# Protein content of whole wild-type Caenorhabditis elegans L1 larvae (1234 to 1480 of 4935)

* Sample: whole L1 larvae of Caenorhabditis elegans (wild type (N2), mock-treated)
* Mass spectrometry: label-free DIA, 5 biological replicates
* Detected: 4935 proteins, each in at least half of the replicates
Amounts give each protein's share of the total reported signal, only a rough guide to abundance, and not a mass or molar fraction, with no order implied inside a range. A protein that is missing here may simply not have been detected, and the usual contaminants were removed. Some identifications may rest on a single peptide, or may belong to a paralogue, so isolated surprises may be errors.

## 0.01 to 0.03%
Gene	Accession	Description
abtm-1	G4SRS5	ABC Transporter, Mitochondrial
acs-11	Q20264	Fatty Acid CoA Synthetase family
agl-1	O62334	AGL (Amylo-1,6-GLucosidase, 4-alpha-glucanotransferase) glycogen debranching enzyme
amph-1	Q21004	AMPHiphysin homolog
asp-13	Q22972	ASpartyl Protease
atgp-2	G1K108	Amino acid Transporter GlycoProtein subunit
B0035.13	Q17437	Fungal lipase-type domain-containing protein
B0336.3	Q10954	C3H1-type domain-containing protein
bet-1	Q95Y80	Bromodomain-containing protein bet-1
bpnt-1	Q23493	3'(2'), 5'-BisPhosphate NucleoTidase 1 homolog
bra-2	O01918	BMP Receptor Associated protein family
C01B10.3	Q17543	Endonuclease/exonuclease/phosphatase family protein
C01B10.9	Q17540	Bis(5'-adenosyl)-triphosphatase
C03G6.17	O01460	DUF1248 domain-containing protein
C04A11.5	Q7YX90	Oligoendopeptidase F
C14H10.3	B1Q254	Pyridoxal-dependent decarboxylase domain-containing protein 1
C23H3.2	H2KYX4	DUF3810 domain-containing protein
C24H12.4	O17157	RNA helicase
C25A1.1	O17594	FAM192A/Fyv6 N-terminal domain-containing protein
C29F7.2	O17621	CHK kinase-like domain-containing protein
C31H5.6	B3WFZ3	BAAT/acyl-CoA thioester hydrolase protein
C32E8.9	P91130	Ethylmalonyl-CoA decarboxylase
C39E9.8	Q18541	DUF19 domain-containing protein
C45B2.2	Q95YC7	Neuropeptide-Like Protein
C49A9.5	O44151	Uncharacterized protein
C49C8.2	Q18706	TMhelix containing protein
C49G7.3	O16226	ShKT domain-containing protein
C56A3.5	Q18877	Leucine-rich repeat-containing protein
cbl-1	O02215	Cystathionine Beta Lyase
cdc-5l	G5EFC4	Cell Division Cycle related
cee-1	Q19824	Conserved Edge Expressed protein
cka-1	O17610	Choline Kinase A
clp-7	Q9N4B1	CaLPain family
cnx-1	P34652	Calnexin
cogc-1	G5EE66	Conserved oligomeric Golgi complex subunit 1
cpf-1	Q19864	Cleavage and Polyadenylation Factor
cpn-1	G5EFB5	CPN-1
cyh-1	Q9N4U0	CYclin H
cyn-12	Q18445	Peptidyl-prolyl cis-trans isomerase
cyn-13	Q9U2S6	Peptidyl-prolyl cis-trans isomerase E
D1069.3	Q6A586	Hyccin
D2045.2	Q18983	Proteasome component Ecm29 N-terminal domain-containing protein
dcap-1	Q9N363	mRNA-decapping enzyme 1
ddx-23	Q95QN2	DEAD boX helicase homolog
dhc-4	Q9XVG4	Dynein Heavy Chain
dhs-11	A0A163UT65	DeHydrogenases, Short chain
dhs-22	Q9XVS9	DeHydrogenases, Short chain
dlat-2	O45279	DihydroLipoyllysine-residue AcetylTransferase
dnj-19	O16303	DNaJ domain (Prokaryotic heat shock protein)
dpy-1	G4SNP7	DumPY: shorter than wild-type
dpy-6	Q94185	DumPY: shorter than wild-type
dys-1	Q9TW65	Dystrophin-1
E01A2.1	Q966L2	GCS light chain
E04F6.9	Q19064	Periplasmic protein
eak-7	Q21342	Enhancer of AKt-1 null
eat-3	Q18965	Dynamin-like GTPase OPA1, mitochondrial
ech-2	Q20184	Enoyl-CoA Hydratase
ech-8	O17761	Enoyl-CoA Hydratase
eel-1	Q9GUP2	Enhancer of EfL-1 mutant phenotype
ehs-1	Q9BIF4	Eps15 (Endocytosis protein) Homologous Sequence
elpc-2	Q9NEW7	ELongator complex Protein Component
emc-1	H2L0C0	EMC Endoplasmic Membrane protein Complex (Yeast EMC) homolog
emc-2	O76630	EMC Endoplasmic Membrane protein Complex (Yeast EMC) homolog
emc-5	E1B6R8	EMC Endoplasmic Membrane protein Complex (Yeast EMC) homolog
exoc-8	Q95Q35	EXOCyst component
exos-9	Q20128	EXOSome (Multiexonuclease complex) component
F07A11.5	Q19133	Ribokinase
F09B9.4	G5EE90	Uncharacterized protein
F10A3.17	A7LPJ5	DUF38 domain-containing protein
F10C1.9	A0A078BPH9	Lamin
F11A10.7	Q95QL3	RRM domain-containing protein
F13H8.2	Q19433	Small-subunit processome Utp12 domain-containing protein
F14D2.11	O44803	Ubiquitin-like domain-containing protein
F17C11.2	Q19513	Neuronal small secreted protein
F19F10.9	O01524	SNU (Yeast Small NUclear ribonucleoprotein associated) homolog
F20D12.2	Q19643	PCI domain-containing protein
F20G2.3	Q93546	CRAL-TRIO domain-containing protein
F23B12.4	A8WHS3	ShKT domain-containing protein
F25D1.5	O45709	DeHydrogenases, Short chain
F30F8.9	Q95QI1	Letm1 RBD domain-containing protein
F32H2.10	Q95QH1	Integrator complex subunit 1 R4 domain-containing protein
F35G12.12	Q20058	26S proteasome non-ATPase regulatory subunit 5
F36A2.3	G5EDM5	Malate dehydrogenase
F39B2.3	O45496	15-oxoprostaglandin 13-reductase
F40F8.11	Q0G828	NADAR domain-containing protein
F42A10.6	Q20311	MD-2-related lipid-recognition domain-containing protein
F44E2.6	Q1W0S5	Uncharacterized protein
F46C5.9	G5EFD7	WD_REPEATS_REGION domain-containing protein
F53F1.3	P91998	NADP-dependent oxidoreductase domain-containing protein
F53F4.16	Q6BES8	Uncharacterized protein
F53H1.4	O45075	PHD-type domain-containing protein
F54E2.1	Q9TXK1	CUB_2 domain-containing protein
F54E4.3	Q93786	DUF19 domain-containing protein
F55F10.1	L8E6W9	Midasin
F56B3.4	H2L086	RNA polymerase II-associated protein 1 N-terminal domain-containing protein
F58B4.5	Q20974	CHK kinase-like domain-containing protein
F59E12.1	O01905	Bromo domain-containing protein
fbxa-64	O45159	F-box A protein
fecl-1	G5EBW5	FErroChelatase-Like
fipp-1	A0A164D3G3	Factor Interacting with Poly(A) Polymerase
fkb-3	O16309	Peptidylprolyl isomerase
fntb-1	Q19752	FarNesylTransferase, Beta subunit
frm-5.1	Q33BL4	FERM domain (Protein4.1-ezrin-radixin-moesin) family
gldi-11	Q23525	SURF6 homolog gldi-11
glrx-22	Q3Y400	Glutaredoxin domain-containing protein
gmpr-1	O16294	GMP reductase
grd-13	Q7Z2A9	GRounDhog (Hedgehog-like family)
H05C05.1	H2L0A8	RRM domain-containing protein
H06I04.6	C7GIK1	CX domain-containing protein
H19N07.3	O45625	MRG domain-containing protein
H43I07.1	A0A163VU72	OPA3-like protein
hmp-1	I7LFF2	HuMPback (Dorsal lumps)
hmt-1	G5EFD4	Heavy metal tolerance factor 1
hum-5	G5ECZ0	Heavy chain, Unconventional Myosin
inst-1	O01483	INtegrator complex SubuniT 1 homolog
jmjd-1.2	Q9GYI0	Lysine-specific demethylase 7 homolog
K02B12.7	P90904	ADP-ribosylation factor GTPase-activating protein 1
K02F2.5	O44983	Conserved secreted protein
K02F3.9	Q21151	DUF148 domain-containing protein
K04F10.7	O44772	Protein FAM76A
K09F5.6	Q95QC9	Protein tincar
K09H11.1	O01590	Acyl-CoA dehydrogenase family member 11
K10D6.2	O45669	Clc-like protein
K11H12.7	P91372	Protein sleepless
lars-2	Q23511	Leucyl Amino-acyl tRNA Synthetase
lec-12	Q5ZR27	Galectin
lim-8	Q95QI3	LIM domain family
lin-33	Q9TYQ5	Ras-associating domain-containing protein
lys-4	Q20964	LYSozyme
M03F8.3	A9D4S6	Pre-mRNA-splicing factor Syf1/CRNKL1-like C-terminal HAT-repeats domain-containing protein
mask-1	Q21920	Ankyrin repeat and KH domain-containing protein mask-1
mcm-7	O16297	DNA helicase
mpz-1	G5EGP5	Multiple PDZ domain protein
mrpl-1	Q7KPW7	Mitochondrial Ribosomal Protein, Large
mrpl-10	Q21083	Mitochondrial Ribosomal Protein, Large
mrpl-16	Q22140	Mitochondrial Ribosomal Protein, Large
mrpl-17	Q9N3F3	Mitochondrial Ribosomal Protein, Large
mrpl-21	Q6A575	Mitochondrial Ribosomal Protein, Large
mrpl-30	Q9UA63	Mitochondrial Ribosomal Protein, Large
mrpl-34	O02220	Mitochondrial Ribosomal Protein, Large
mrpl-39	Q4W5T0	Mitochondrial Ribosomal Protein, Large
mrps-30	O61818	Mitochondrial Ribosomal Protein, Small
mrps-34	Q21601	Mitochondrial Ribosomal Protein, Small
nasp-1	Q17886	Protein NASP homolog 1
nasp-2	O17687	NASP (Human Nuclear Autoantigenic Sperm Protein) homolog
natc-2	O16486	N-alpha-AcetylTransferase C complex subunit
ncx-1	Q1RPT9	Na/Ca eXchangers
nex-3	Q27473	Annexin
nhr-1	Q21878	Nuclear hormone receptor family member nhr-1
nmy-2	G5EBY3	Non-muscle MYosin
nnt-1	Q18031	Nicotinamide Nucleotide Transhydrogenase
noah-2	Q9XUE5	NOmpA Homolog (Drosophila nompA: no mechanoreceptor potential A)
nol-6	Q95XY4	Nucleolar protein 6
npp-23	Q17872	Nuclear Pore complex Protein
npp-4	Q9XWK3	Nuclear Pore complex Protein
ntl-4	Q9GYQ9	NOT-Like (Yeast CCR4/NOT complex component)
nuaf-3	Q93931	NADH:Ubiquinone oxidoreductase Assembly Factor
osm-11	O45346	Notch ligand osm-11
pbrm-1	G5EEY5	PolyBRoMo domain containing
pde-4	Q2V4U0	Phosphodiesterase
pes-7	O17772	Patterned Expression Site
pezo-1	A0A061ACU2	Piezo-type mechanosensitive ion channel component 1
pges-2	Q21925	ProstaGlandin E Synthase homolog
pld-1	G5EDU3	PhosphoLipase D
pmp-1	Q18597	Peroxisomal Membrane Protein related
pph-5	Q9NES8	Serine/threonine-protein phosphatase 5
ppk-1	O01759	PIP Kinase
pqn-70	Q7JLH5	Prion-like-(Q/N-rich)-domain-bearing protein
pqn-83	Q9U2K1	Prion-like-(Q/N-rich)-domain-bearing protein
pqn-87	K8ESL3	Prion-like-(Q/N-rich)-domain-bearing protein
pus-1	Q9XXN0	tRNA pseudouridine synthase
R08E3.1	Q21850	EGF-like domain-containing protein
R148.5	H2KZA6	PID domain-containing protein
R186.3	Q22013	ADP-ribosylation factor-related protein 1
rab-14	Q93874	RAB family
raga-1	Q22743	RAs-related GTP-binding protein A
rbc-1	J7S122	RaBConnectin related
rgl-1	Q19852	Ral guanine nucleotide dissociation stimulator-like 1
rha-1	Q22307	ATP-dependent RNA helicase A
ric-8	Q9GSX9	Chaperone ric-8
rnh-1.0	Q21024	ribonuclease H
rpb-3	Q93338	RNA Polymerase II (B) subunit
rpb-4	O02092	RNA Polymerase II (B) subunit
rpb-9	Q965S0	DNA-directed RNA polymerase II subunit rpb-9
rpoa-1	G5ED21	DNA-directed RNA polymerase subunit
rpoa-49	Q95X83	RNA POlymerase I (A) subunit
rpom-1	Q8WQA3	DNA-directed RNA polymerase
rskd-1	Q20821	Ribosomal protein S6 Kinase Delta homolog
sago-1	A0A0T7CIX3	Piwi-like protein
sec-31	G5EFY6	Yeast SEC homolog
sel-2	Q19317	Putative neurobeachin homolog
set-18	Q8I4F7	Histone-lysine N-methyltransferase set-18
sfa-1	G5EF97	SF1 protein
slc-25a21	O62347	SLC (SoLute Carrier) homolog
snt-3	Q965S5	SyNapTotagmin
spp-4	Q22338	SaPosin-like Protein family
sup-36	Q94207	SUPpressor
swan-1	Q93758	Seven WD repeats, AN11 family
swsn-2.2	O02101	SWI/SNF chromatin-remodeling accessory subunit 2
szy-2	Q9N537	Suppressor of ZYg-1
T01H8.2	Q93968	Serine racemase
T02B11.3	H2L0C8	DUF19 domain-containing protein
T02H6.1	A9D0C6	WD_REPEATS_REGION domain-containing protein
T05G5.5	P34558	Uncharacterized protein T05G5.5
T12B3.3	Q9UAW8	GP-PDE domain-containing protein
T12D8.9	G5EBU8	Protein PFC0760c-like
T20B3.1	Q9XUN8	Choline/carnitine acyltransferase domain-containing protein
T20B5.2	Q22600	Uncharacterized protein
T22C1.6	Q22666	Transport and Golgi organization protein 1 homolog
T24B8.7	G5EG81	Ubiquitin carboxyl-terminal hydrolase
tag-267	Q23205	Major sperm protein
tbca-1	Q95XR1	Tubulin-specific chaperone A
ttr-30	Q22341	TransThyretin-Related family domain
ttr-51	O62289	TransThyretin-Related family domain
tyms-1	Q9N588	Thymidylate synthase
unc-40	G5EF96	Netrin receptor unc-40
utp-20	Q19545	UTP small subunit (SSU) processome component homolog
vps-4	Q9BL83	Related to yeast Vacuolar Protein Sorting factor
W01A11.1	Q23068	Epoxide hydrolase
W02B12.1	Q23119	Lipase_GDSL domain-containing protein
W04G3.5	Q23166	Ribose-phosphate pyrophosphokinase N-terminal domain-containing protein
W05H12.1	G5EG41	Activin_recp domain-containing protein
W09D10.1	O18181	Arf-GAP domain-containing protein
wht-2	P90746	WHiTe (Drosophila) related ABC transporter
xpo-2	Q965V4	EXPOrtin (Nuclear export receptor)
Y105E8A.11	Q9NEY7	BolA-like protein 3
Y106G6H.14	Q9U2Z5	Osteoclast-stimulating factor 1
Y119D3B.21	Q95Y68	Protein KRI1 homolog
Y15E3A.4	Q9U2R3	Major facilitator superfamily (MFS) profile domain-containing protein
Y39G8B.9	Q7YXD7	ShKT domain-containing protein
Y45F10D.7	O62477	WD_REPEATS_REGION domain-containing protein
Y46E12BL.2	Q965N8	Ribosomal RNA-processing protein 12-like conserved domain-containing protein
Y47A7.2	Q9BKR3	Venom polypeptide
Y48C3A.3	Q9NAG5	Failed axon connections homolog
Y48G9A.9	H2KZ95	Protein-tyrosine-phosphatase
Y54G11A.4	Q9XW01	Tetratricopeptide repeat protein 38
Y54G11A.7	Q9XW01	Tetratricopeptide repeat protein 38
Y57A10A.27	Q9U210	Armadillo repeat-containing protein 4
Y71H2AM.1	Q9BL28	Probable tRNA N6-adenosine threonylcarbamoyltransferase
Y71H2AM.13	Q9BL43	Carboxylesterase type B domain-containing protein
Y71H2AM.15	H2L0S5	Actin interacting protein 3-like C-terminal domain-containing protein
Y75B8A.7	Q9XW58	U3 small nucleolar ribonucleoprotein protein MPP10
ZC449.5	Q23330	Proteoglycan 4
ZK185.3	O44195	Glycine N-acyltransferase-like protein
ZK512.2	P34640	Probable ATP-dependent RNA helicase DDX55 homolog
ZK550.3	O62512	Peptidase M3A/M3B catalytic domain-containing protein
ZK973.11	Q9N4L6	Thioredoxin domain-containing protein